FLNA (Filamin A) in Bos taurus [F1N169]

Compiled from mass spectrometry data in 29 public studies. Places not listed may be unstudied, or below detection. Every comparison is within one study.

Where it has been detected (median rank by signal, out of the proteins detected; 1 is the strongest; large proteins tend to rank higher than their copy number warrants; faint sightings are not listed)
- MDBK cells | #5 of 3100 (1 study)
- MDBK cells (Bos taurus with Caprine alphaherpesvirus 1) | #5 of 3100 (1 study)
- rumen epithelium | #11 of 3000 (1 study)
- arcuate nucleus | #21 of 4300 (1 study)
- endometrial epithelial cells | #16 of 1700 (1 study)
- kidney | #68 of 5200 (1 study)
- corpus luteum | #46 of 1700 (1 study)
- granulosa cells | #75 of 4100 (1 study)
- testis | #90 of 4400 (1 study)
- anterior pituitary | #97 of 3800 (1 study)
- milk somatic cells | #150 of 1500 (1 study)
- myoblasts | #280 of 4800 (1 study)
- cumulus cells | #200 of 2100 (1 study)
- blastocyst | #240 of 2200 (2 studies, 88 to 400)
- cerebral cortex | #220 of 1200 (1 study)
- submandibular gland | #420 of 3100 (1 study)
- oocytes | #220 of 700 (2 studies, 220 to 230)
- skeletal muscle | #130 of 220 (1 study)
- foodcrust | #130 of 230 (1 study)
- embryo | #580 of 1700 (1 study)

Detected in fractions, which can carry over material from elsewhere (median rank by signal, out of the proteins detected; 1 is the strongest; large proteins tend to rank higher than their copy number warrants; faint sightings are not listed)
- oviduct, decellularized extracellular matrix | #32 of 2500 (1 study)
- lens cortex, insoluble fraction | #28 of 1200 (1 study)
- BL20 cells, extracellular vesicles (Bos taurus with Theileria annulata) | #23 of 810 (1 study)
- ovarian medulla, decellularized extracellular matrix | #46 of 2200 (1 study)
- ovarian cortex, decellularized extracellular matrix | #49 of 1900 (1 study)
- lens cortex, soluble fraction | #41 of 710 (1 study)
- endometrium, decellularized extracellular matrix | #77 of 1900 (1 study)
- blood serum, filter-retained particles | #63 of 1100 (1 study)
- bone, hydroxylamine extract | #91 of 410 (1 study)
- bone, guanidine HCl extract | #130 of 620 (1 study)
- uterine fluid, extracellular vesicles | #290 of 1600 (2 studies, 54 to 520)
- heart, mitochondria | #1000 of 3500 (1 study)

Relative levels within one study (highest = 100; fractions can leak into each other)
- oviduct decellularized extracellular matrix 100, ovarian medulla decellularized extracellular matrix 59, ovarian cortex decellularized extracellular matrix 54, endometrium decellularized extracellular matrix 23

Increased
- estrous cycle day >18 vs day 13-17 (regression), in corpus luteum of German Fleckvieh dairy cows: 2.2-fold (n=8)

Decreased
- estrous cycle day 8-12 vs day 5-7, in corpus luteum of German Fleckvieh dairy cows: 1.6-fold (n=8)

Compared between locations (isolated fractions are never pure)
- endometrium vs oviduct, in Bos taurus decellularized extracellular matrix: 3.9-fold lower (n=10)